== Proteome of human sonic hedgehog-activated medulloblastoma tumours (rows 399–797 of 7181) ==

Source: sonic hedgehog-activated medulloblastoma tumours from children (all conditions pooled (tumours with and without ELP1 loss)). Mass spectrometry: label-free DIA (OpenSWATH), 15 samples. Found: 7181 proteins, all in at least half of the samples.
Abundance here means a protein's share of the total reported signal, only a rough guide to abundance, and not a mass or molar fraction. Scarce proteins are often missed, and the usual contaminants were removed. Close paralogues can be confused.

gene	protein	share (%)
RPN2	Dolichyl-diphosphooligosaccharide--protein glycosyltransferase subunit 2	0.038
NARS1	Asparagine--tRNA ligase, cytoplasmic	0.038
PSMC2	26S proteasome regulatory subunit 7	0.038
DDAH1	N(G),N(G)-dimethylarginine dimethylaminohydrolase 1	0.038
YWHAH	14-3-3 protein eta	0.038
RCN1	Reticulocalbin-1	0.038
PPP1CC	Serine/threonine-protein phosphatase PP1-gamma catalytic subunit	0.038
EIF3A	Eukaryotic translation initiation factor 3 subunit A	0.038
TPR	Nucleoprotein TPR	0.038
PSMD1	26S proteasome non-ATPase regulatory subunit 1	0.038
GART	Trifunctional purine biosynthetic protein adenosine-3	0.038
FKBP1A	Peptidyl-prolyl cis-trans isomerase FKBP1A	0.038
NDUFS1	NADH-ubiquinone oxidoreductase 75 kDa subunit, mitochondrial	0.037
RTRAF	RNA transcription, translation and transport factor protein	0.037
SLC25A31	ADP/ATP translocase 4	0.037
HK1	Hexokinase-1	0.037
GC	Vitamin D-binding protein	0.037
CLIC1	Chloride intracellular channel protein 1	0.037
DCTN1	Dynactin subunit 1	0.037
RBMXL1	RNA binding motif protein, X-linked-like-1	0.037
MT-CO2	Cytochrome c oxidase subunit 2	0.037
GPD2	Glycerol-3-phosphate dehydrogenase, mitochondrial	0.037
NME1	Nucleoside diphosphate kinase A	0.037
FH	Fumarate hydratase, mitochondrial	0.037
KDM1A	Lysine-specific histone demethylase 1A	0.037
VPS35	Vacuolar protein sorting-associated protein 35	0.037
API5	Apoptosis inhibitor 5	0.037
USP7	Ubiquitin carboxyl-terminal hydrolase 7	0.037
TAGLN3	Transgelin-3	0.036
HCFC1	Host cell factor 1	0.036
SRI	Sorcin	0.036
SNRPN	Small nuclear ribonucleoprotein-associated protein N	0.036
TGFBI	Transforming growth factor-beta-induced protein ig-h3	0.036
AP2A2	AP-2 complex subunit alpha-2	0.036
PCNA	Proliferating cell nuclear antigen	0.036
OLA1	Obg-like ATPase 1	0.036
ATP2A2	Sarcoplasmic/endoplasmic reticulum calcium ATPase 2	0.035
CAT	Catalase	0.035
ALDH6A1	Methylmalonate-semialdehyde/malonate-semialdehyde dehydrogenase [acylating], mitochondrial	0.035
H2AZ1	Histone H2A.Z	0.035
BANF1	Barrier-to-autointegration factor	0.035
NID2	Nidogen-2	0.035
PDHA1	Pyruvate dehydrogenase E1 component subunit alpha, somatic form, mitochondrial	0.035
UBE2NL	Putative ubiquitin-conjugating enzyme E2 N-like	0.035
SUB1	Activated RNA polymerase II transcriptional coactivator p15	0.035
IQGAP1	Ras GTPase-activating-like protein IQGAP1	0.035
MYL6	Myosin light polypeptide 6	0.034
SHMT2	Serine hydroxymethyltransferase, mitochondrial	0.034
SRP14	Signal recognition particle 14 kDa protein	0.034
SET	Protein SET	0.034
EEF1D	Elongation factor 1-delta	0.034
LRRC47	Leucine-rich repeat-containing protein 47	0.034
SDHA	Succinate dehydrogenase [ubiquinone] flavoprotein subunit, mitochondrial	0.034
UGGT1	UDP-glucose:glycoprotein glucosyltransferase 1	0.034
PFKM	ATP-dependent 6-phosphofructokinase, muscle type	0.034
TPM4	Tropomyosin alpha-4 chain	0.034
CHD4	Chromodomain-helicase-DNA-binding protein 4	0.034
EEF1B2	Elongation factor 1-beta	0.034
PSMA1	Proteasome subunit alpha type-1	0.034
INA	Alpha-internexin	0.034
PYGB	Glycogen phosphorylase, brain form	0.034
TXNRD1	Thioredoxin reductase 1, cytoplasmic	0.034
PREP	Prolyl endopeptidase	0.034
RARS1	Arginine--tRNA ligase, cytoplasmic	0.033
LANCL1	Glutathione S-transferase LANCL1	0.033
PDCD6IP	Programmed cell death 6-interacting protein	0.033
PSMC5	26S proteasome regulatory subunit 8	0.033
DECR1	2,4-dienoyl-CoA reductase [(3E)-enoyl-CoA-producing], mitochondrial	0.033
TPP2	Tripeptidyl-peptidase 2	0.033
EIF5A	Eukaryotic translation initiation factor 5A-1	0.033
RPS7	Small ribosomal subunit protein eS7	0.033
COX4I1	Cytochrome c oxidase subunit 4 isoform 1, mitochondrial	0.033
SERPINA3	Alpha-1-antichymotrypsin	0.033
ECHS1	Enoyl-CoA hydratase, mitochondrial	0.033
HSPA1L	Heat shock 70 kDa protein 1-like	0.033
ALDH9A1	4-trimethylaminobutyraldehyde dehydrogenase	0.033
NME2	Nucleoside diphosphate kinase B	0.032
PRMT1	Protein arginine N-methyltransferase 1	0.032
PKLR	Pyruvate kinase PKLR	0.032
MYEF2	Myelin expression factor 2	0.032
IQSEC1	IQ motif and SEC7 domain-containing protein 1	0.032
MACF1	Microtubule-actin cross-linking factor 1, isoforms 1/2/3/4/5	0.032
PSMA6	Proteasome subunit alpha type-6	0.032
CAPN1	Calpain-1 catalytic subunit	0.032
ALDH2	Aldehyde dehydrogenase, mitochondrial	0.032
CAPZA1	F-actin-capping protein subunit alpha-1	0.032
PSMC6	26S proteasome regulatory subunit 10B	0.032
ECH1	Delta(3,5)-Delta(2,4)-dienoyl-CoA isomerase, mitochondrial	0.031
COPB1	Coatomer subunit beta	0.031
PAFAH1B2	Platelet-activating factor acetylhydrolase IB subunit alpha2	0.031
PAFAH1B1	Platelet-activating factor acetylhydrolase IB subunit beta	0.031
ALDOC	Fructose-bisphosphate aldolase C	0.031
NAP1L4	Nucleosome assembly protein 1-like 4	0.031
IRGQ	Immunity-related GTPase family Q protein	0.031
PSME1	Proteasome activator complex subunit 1	0.031
SRRT	Serrate RNA effector molecule homolog	0.031
FABP7	Fatty acid-binding protein, brain	0.031
SNRPD2	Small nuclear ribonucleoprotein Sm D2	0.031
RPA1	Replication protein A 70 kDa DNA-binding subunit	0.031
PSPC1	Paraspeckle component 1	0.031
ACOT7	Cytosolic acyl coenzyme A thioester hydrolase	0.031
BUB3	Mitotic checkpoint protein BUB3	0.031
IGHA1	Immunoglobulin heavy constant alpha 1	0.031
SARS1	Serine--tRNA ligase, cytoplasmic	0.03
PSMA5	Proteasome subunit alpha type-5	0.03
PRELP	Prolargin	0.03
CIRBP	Cold-inducible RNA-binding protein	0.03
LARS1	Leucine--tRNA ligase, cytoplasmic	0.03
NACA	Nascent polypeptide-associated complex subunit alpha, muscle-specific form	0.03
SCARB2	Lysosome membrane protein 2	0.03
RAD23B	UV excision repair protein RAD23 homolog B	0.03
EIF4A1	Eukaryotic initiation factor 4A-I	0.03
NID1	Nidogen-1	0.03
FHL1	Four and a half LIM domains protein 1	0.03
TBCA	Tubulin-specific chaperone A	0.029
MSH2	DNA mismatch repair protein Msh2	0.029
CRKL	Crk-like protein	0.029
TARS1	Threonine--tRNA ligase 1, cytoplasmic	0.029
STXBP1	Syntaxin-binding protein 1	0.029
PTMS	Parathymosin	0.029
MTPN	Myotrophin	0.029
G3BP1	Ras GTPase-activating protein-binding protein 1	0.029
LAMB1	Laminin subunit beta-1	0.029
AIFM1	Apoptosis-inducing factor 1, mitochondrial	0.029
FARSB	Phenylalanine--tRNA ligase beta subunit	0.029
HSPH1	Heat shock protein 105 kDa	0.029
COX5A	Cytochrome c oxidase subunit 5A, mitochondrial	0.029
THRAP3	Thyroid hormone receptor-associated protein 3	0.029
SAE1	SUMO-activating enzyme subunit 1	0.029
SNRNP70	U1 small nuclear ribonucleoprotein 70 kDa	0.029
COL14A1	Collagen alpha-1(XIV) chain	0.029
DDOST	Dolichyl-diphosphooligosaccharide--protein glycosyltransferase 48 kDa subunit	0.029
MSH6	DNA mismatch repair protein Msh6	0.029
CARHSP1	Calcium-regulated heat-stable protein 1	0.029
KCTD12	BTB/POZ domain-containing protein KCTD12	0.029
SRSF11	Serine/arginine-rich splicing factor 11	0.029
KLC1	Kinesin light chain 1	0.028
NUDT21	Cleavage and polyadenylation specificity factor subunit 5	0.028
FAM98B	Protein FAM98B	0.028
SRRM2	Serine/arginine repetitive matrix protein 2	0.028
RBM39	RNA-binding protein 39	0.028
PSMC4	26S proteasome regulatory subunit 6B	0.028
ELAVL1	ELAV-like protein 1	0.028
UGDH	UDP-glucose 6-dehydrogenase	0.028
CALU	Calumenin	0.028
PCMT1	Protein-L-isoaspartate(D-aspartate) O-methyltransferase	0.028
CBX3	Chromobox protein homolog 3	0.028
BLVRB	Flavin reductase (NADPH)	0.028
COX5B	Cytochrome c oxidase subunit 5B, mitochondrial	0.028
SNU13	NHP2-like protein 1	0.028
MTAP	S-methyl-5'-thioadenosine phosphorylase	0.028
ACTR1A	Alpha-centractin	0.028
TTLL12	Tubulin--tyrosine ligase-like protein 12	0.028
PSMC1	26S proteasome regulatory subunit 4	0.027
ANP32A	Acidic leucine-rich nuclear phosphoprotein 32 family member A	0.027
ACTC1	Actin, alpha cardiac muscle 1	0.027
AP2B1	AP-2 complex subunit beta	0.027
RBM14	RNA-binding protein 14	0.027
SLC25A13	Electrogenic aspartate/glutamate antiporter SLC25A13, mitochondrial	0.027
ATP5F1C	ATP synthase F(1) complex subunit gamma, mitochondrial	0.027
SRSF9	Serine/arginine-rich splicing factor 9	0.027
PGM2	Phosphopentomutase	0.027
CUTA	Protein CutA	0.027
ANP32E	Acidic leucine-rich nuclear phosphoprotein 32 family member E	0.027
GNB1	Guanine nucleotide-binding protein G(I)/G(S)/G(T) subunit beta-1	0.027
EIF3B	Eukaryotic translation initiation factor 3 subunit B	0.027
IMPDH2	Inosine-5'-monophosphate dehydrogenase 2	0.027
SLC4A1	Band 3 anion transport protein	0.027
ME2	NAD-dependent malic enzyme, mitochondrial	0.027
SERBP1	SERPINE1 mRNA-binding protein 1	0.027
DEK	Protein DEK	0.027
CTSB	Cathepsin B	0.027
CLIC4	Chloride intracellular channel protein 4	0.027
HSPB1	Heat shock protein beta-1	0.027
KIF5B	Kinesin-1 heavy chain	0.026
PSMB1	Proteasome subunit beta type-1	0.026
DYNC1I2	Cytoplasmic dynein 1 intermediate chain 2	0.026
ACTL6A	Actin-like protein 6A	0.026
PRDX4	Peroxiredoxin-4	0.026
GGH	Gamma-glutamyl hydrolase	0.026
TXNL1	Thioredoxin-like protein 1	0.026
FARSA	Phenylalanine--tRNA ligase alpha subunit	0.026
RPS28	Small ribosomal subunit protein eS28	0.026
TPP1	Tripeptidyl-peptidase 1	0.026
UGP2	UTP--glucose-1-phosphate uridylyltransferase	0.026
HSP90AB4P	Putative heat shock protein HSP 90-beta 4	0.026
COMT	Catechol O-methyltransferase	0.026
ATP1A1	Sodium/potassium-transporting ATPase subunit alpha-1	0.026
CYC1	Cytochrome c1, heme protein, mitochondrial	0.026
CBX5	Chromobox protein homolog 5	0.026
SEC31A	Protein transport protein Sec31A	0.026
MARCKSL1	MARCKS-related protein	0.026
SKP1	S-phase kinase-associated protein 1	0.026
PLG	Plasminogen	0.026
MAPRE1	Microtubule-associated protein RP/EB family member 1	0.026
CTNND1	Catenin delta-1	0.026
SEPTIN11	Septin-11	0.026
FKBP3	Peptidyl-prolyl cis-trans isomerase FKBP3	0.026
UBE2L3	Ubiquitin-conjugating enzyme E2 L3	0.025
PSMA2	Proteasome subunit alpha type-2	0.025
C1QBP	Complement component 1 Q subcomponent-binding protein, mitochondrial	0.025
HSPA6	Heat shock 70 kDa protein 6	0.025
EWSR1	RNA-binding protein EWS	0.025
CBR1	Carbonyl reductase [NADPH] 1	0.025
ETFA	Electron transfer flavoprotein subunit alpha, mitochondrial	0.025
KIF5C	Kinesin heavy chain isoform 5C	0.025
RUFY3	Protein RUFY3	0.025
GNAO1	Guanine nucleotide-binding protein G(o) subunit alpha	0.025
ACP1	Low molecular weight phosphotyrosine protein phosphatase	0.025
NUDC	Nuclear migration protein nudC	0.025
AHSG	Alpha-2-HS-glycoprotein	0.025
PLIN3	Perilipin-3	0.025
MAT2A	S-adenosylmethionine synthase isoform type-2	0.025
COL4A2	Collagen alpha-2(IV) chain	0.025
RPS12	Small ribosomal subunit protein eS12	0.025
GARS1	Glycine--tRNA ligase	0.025
GOT1	Aspartate aminotransferase, cytoplasmic	0.025
NES	Nestin	0.025
APOA2	Apolipoprotein A-II	0.025
RPS14	Small ribosomal subunit protein uS11	0.024
CAPZA2	F-actin-capping protein subunit alpha-2	0.024
PSMD3	26S proteasome non-ATPase regulatory subunit 3	0.024
LONP1	Lon protease homolog, mitochondrial	0.024
ACO1	Cytoplasmic aconitate hydratase	0.024
DDX6	Probable ATP-dependent RNA helicase DDX6	0.024
RPS19	Small ribosomal subunit protein eS19	0.024
DNM1L	Dynamin-1-like protein	0.024
OGDH	2-oxoglutarate dehydrogenase complex component E1	0.024
TBCB	Tubulin-folding cofactor B	0.024
UBE2I	SUMO-conjugating enzyme UBC9	0.024
LMAN2	Vesicular integral-membrane protein VIP36	0.024
ANXA2	Annexin A2	0.024
CNOT1	CCR4-NOT transcription complex subunit 1	0.024
DUT	Deoxyuridine 5'-triphosphate nucleotidohydrolase, mitochondrial	0.024
APOA4	Apolipoprotein A-IV	0.024
RAB2A	Ras-related protein Rab-2A	0.024
PSMA4	Proteasome subunit alpha type-4	0.024
PFKL	ATP-dependent 6-phosphofructokinase, liver type	0.024
RPLP0	Large ribosomal subunit protein uL10	0.024
SUN2	SUN domain-containing protein 2	0.024
NDUFS3	NADH dehydrogenase [ubiquinone] iron-sulfur protein 3, mitochondrial	0.024
IARS1	Isoleucine--tRNA ligase, cytoplasmic	0.024
CENPV	Centromere protein V	0.024
ADD1	Alpha-adducin	0.024
DDX3Y	ATP-dependent RNA helicase DDX3Y	0.023
COX6B1	Cytochrome c oxidase subunit 6B1	0.023
ALDH1A1	Aldehyde dehydrogenase 1A1	0.023
SMARCA5	SWI/SNF-related matrix-associated actin-dependent regulator of chromatin subfamily A member 5	0.023
GNG2	Guanine nucleotide-binding protein G(I)/G(S)/G(O) subunit gamma-2	0.023
TSN	Translin	0.023
HP1BP3	Heterochromatin protein 1-binding protein 3	0.023
SNRPD3	Small nuclear ribonucleoprotein Sm D3	0.023
MYL9	Myosin regulatory light polypeptide 9	0.023
STOML2	Stomatin-like protein 2, mitochondrial	0.023
CAPN2	Calpain-2 catalytic subunit	0.023
ST13P4	Putative protein FAM10A4	0.023
AK3	GTP:AMP phosphotransferase AK3, mitochondrial	0.023
COPB2	Coatomer subunit beta'	0.023
PAK2	Serine/threonine-protein kinase PAK 2	0.023
ATP6V1B2	V-type proton ATPase subunit B, brain isoform	0.023
SART3	Spliceosome associated factor 3, U4/U6 recycling protein	0.023
MACROH2A1	Core histone macro-H2A.1	0.023
CACNA2D1	Voltage-dependent calcium channel subunit alpha-2/delta-1	0.023
GLUD1	Glutamate dehydrogenase 1, mitochondrial	0.023
AK2	Adenylate kinase 2, mitochondrial	0.023
GRHPR	Glyoxylate reductase/hydroxypyruvate reductase	0.023
HDLBP	Vigilin	0.023
CYCS	Cytochrome c	0.023
OTUB1	Ubiquitin thioesterase OTUB1	0.023
HINT1	Adenosine 5'-monophosphoramidase HINT1	0.023
APMAP	Adipocyte plasma membrane-associated protein	0.022
NSF	Vesicle-fusing ATPase	0.022
USP14	Ubiquitin carboxyl-terminal hydrolase 14	0.022
HDAC2	Histone deacetylase 2	0.022
ARPC2	Actin-related protein 2/3 complex subunit 2	0.022
BLVRA	Biliverdin reductase A	0.022
NPEPPSL1	Puromycin-sensitive aminopeptidase-like protein	0.022
OPA1	Dynamin-like GTPase OPA1, mitochondrial	0.022
DDX46	Probable ATP-dependent RNA helicase DDX46	0.022
TNPO1	Transportin-1	0.022
NUP93	Nuclear pore complex protein Nup93	0.022
SEPHS1	Selenide, water dikinase 1	0.022
ACIN1	Apoptotic chromatin condensation inducer in the nucleus	0.022
UBA6	Ubiquitin-like modifier-activating enzyme 6	0.022
PSMD11	26S proteasome non-ATPase regulatory subunit 11	0.022
NSFL1C	NSFL1 cofactor p47	0.022
ERP29	Endoplasmic reticulum resident protein 29	0.022
GET3	ATPase GET3	0.022
ACADM	Medium-chain specific acyl-CoA dehydrogenase, mitochondrial	0.022
RCN2	Reticulocalbin-2	0.022
APRT	Adenine phosphoribosyltransferase	0.022
BGN	Biglycan	0.022
SH3BGRL3	SH3 domain-binding glutamic acid-rich-like protein 3	0.022
FBL	rRNA 2'-O-methyltransferase fibrillarin	0.022
EIF2S1	Eukaryotic translation initiation factor 2 subunit 1	0.022
DLAT	Dihydrolipoyllysine-residue acetyltransferase component of pyruvate dehydrogenase complex, mitochondrial	0.022
IGHG4	Immunoglobulin heavy constant gamma 4	0.022
NFIB	Nuclear factor 1 B-type	0.022
TRAP1	Heat shock protein 75 kDa, mitochondrial	0.022
FEN1	Flap endonuclease 1	0.022
CALD1	Caldesmon	0.022
CORO1C	Coronin-1C	0.022
DDX42	ATP-dependent RNA helicase DDX42	0.022
DLD	Dihydrolipoyl dehydrogenase, mitochondrial	0.022
MPST	3-mercaptopyruvate sulfurtransferase	0.021
SGTA	Small glutamine-rich tetratricopeptide repeat-containing protein alpha	0.021
UBTF	Nucleolar transcription factor 1	0.021
GLUD2	Glutamate dehydrogenase 2, mitochondrial	0.021
RNPS1	RNA-binding protein with serine-rich domain 1	0.021
DCX	Neuronal migration protein doublecortin	0.021
CLU	Clusterin	0.021
TPM3	Tropomyosin alpha-3 chain	0.021
GNAI2	Guanine nucleotide-binding protein G(i) subunit alpha-2	0.021
GSR	Glutathione reductase, mitochondrial	0.021
GSTO1	Glutathione S-transferase omega-1	0.021
ATP5MG	ATP synthase F(0) complex subunit g, mitochondrial	0.021
VAPA	Vesicle-associated membrane protein-associated protein A	0.021
MYL12A	Myosin regulatory light chain 12A	0.021
ETFB	Electron transfer flavoprotein subunit beta	0.021
COL18A1	Collagen alpha-1(XVIII) chain	0.021
ARF4	ADP-ribosylation factor 4	0.021
CKAP5	Cytoskeleton-associated protein 5	0.021
SH3GL2	Endophilin-A1	0.021
MARS1	Methionine--tRNA ligase, cytoplasmic	0.021
C11orf54	Ester hydrolase C11orf54	0.021
STAT1	Signal transducer and activator of transcription 1-alpha/beta	0.021
IPO7	Importin-7	0.021
RNPEP	Aminopeptidase B	0.021
CFB	Complement factor B	0.021
HSP90B2P	Putative endoplasmin-like protein	0.02
SEC23A	Protein transport protein Sec23A	0.02
RBM12	RNA-binding protein 12	0.02
ADAR	Double-stranded RNA-specific adenosine deaminase	0.02
MSI1	RNA-binding protein Musashi homolog 1	0.02
MAGOH	Protein mago nashi homolog	0.02
SAMHD1	Deoxynucleoside triphosphate triphosphohydrolase SAMHD1	0.02
QARS1	Glutamine--tRNA ligase	0.02
UPF1	Regulator of nonsense transcripts 1	0.02
RAD21	Double-strand-break repair protein rad21 homolog	0.02
ASAH1	Acid ceramidase	0.02
MACROH2A2	Core histone macro-H2A.2	0.02
ITIH2	Inter-alpha-trypsin inhibitor heavy chain H2	0.02
KARS1	Lysine--tRNA ligase	0.02
PSMB2	Proteasome subunit beta type-2	0.02
HNRNPH2	Heterogeneous nuclear ribonucleoprotein H2	0.02
PTBP2	Polypyrimidine tract-binding protein 2	0.02
GNB2	Guanine nucleotide-binding protein G(I)/G(S)/G(T) subunit beta-2	0.02
AKR7A2	Aflatoxin B1 aldehyde reductase member 2	0.02
PSMD13	26S proteasome non-ATPase regulatory subunit 13	0.02
AKAP12	A-kinase anchor protein 12	0.02
TXNDC5	Thioredoxin domain-containing protein 5	0.02
ATP5PB	ATP synthase peripheral stalk subunit b, mitochondrial	0.02
PABPC3	Polyadenylate-binding protein 3	0.02
UBR4	E3 ubiquitin-protein ligase UBR4	0.02
IGHA2	Immunoglobulin heavy constant alpha 2	0.02
ALDH1B1	Aldehyde dehydrogenase X, mitochondrial	0.02
CPSF6	Cleavage and polyadenylation specificity factor subunit 6	0.02
TUBB1	Tubulin beta-1 chain	0.02
TAGLN	Transgelin	0.02
RO60	RNA-binding protein RO60	0.02
NIT2	Omega-amidase NIT2	0.02
RPS3A	Small ribosomal subunit protein eS1	0.02
SH3BGRL	Adapter SH3BGRL	0.02
PSME2	Proteasome activator complex subunit 2	0.02
AHSA1	Activator of 90 kDa heat shock protein ATPase homolog 1	0.02
RALY	RNA-binding protein Raly	0.019
PLXNB2	Plexin-B2	0.019
U2AF1	Splicing factor U2AF 35 kDa subunit	0.019
CBX1	Chromobox protein homolog 1	0.019
SMU1	WD40 repeat-containing protein SMU1	0.019
DLST	Dihydrolipoyllysine-residue succinyltransferase component of 2-oxoglutarate dehydrogenase complex, mitochondrial	0.019
SELENBP1	Methanethiol oxidase	0.019
ITGB1	Integrin beta-1	0.019
TMEM43	Transmembrane protein 43	0.019
COX7A2	Cytochrome c oxidase subunit 7A2, mitochondrial	0.019
F2	Prothrombin	0.019
CRYZ	Quinone oxidoreductase	0.019
RHOC	Rho-related GTP-binding protein RhoC	0.019
WARS1	Tryptophan--tRNA ligase, cytoplasmic	0.019
XRN2	5'-3' exoribonuclease 2	0.019
EIF4G2	Eukaryotic translation initiation factor 4 gamma 2	0.019
RAB11B	Ras-related protein Rab-11B	0.019
NDUFV1	NADH dehydrogenase [ubiquinone] flavoprotein 1, mitochondrial	0.019
KIF16B	Kinesin-like protein KIF16B	0.019
ORM2	Alpha-1-acid glycoprotein 2	0.019
DHX34	Probable ATP-dependent RNA helicase DHX34	0.019
RPS15A	Small ribosomal subunit protein uS8	0.019
SHROOM2	Protein Shroom2	0.019
NRCAM	Neuronal cell adhesion molecule	0.019
SNRPGP15	Putative small nuclear ribonucleoprotein G-like protein 15	0.019
DYNC1LI2	Cytoplasmic dynein 1 light intermediate chain 2	0.019
SERPINC1	Antithrombin-III	0.019
RPS2	Small ribosomal subunit protein uS5	0.019
HDGFL3	Hepatoma-derived growth factor-related protein 3	0.019
LUC7L2	Putative RNA-binding protein Luc7-like 2	0.019
PGRMC1	Membrane-associated progesterone receptor component 1	0.018
NEDD8	Ubiquitin-like protein NEDD8	0.018
CTSC	Dipeptidyl peptidase 1	0.018
DNAJA1	DnaJ homolog subfamily A member 1	0.018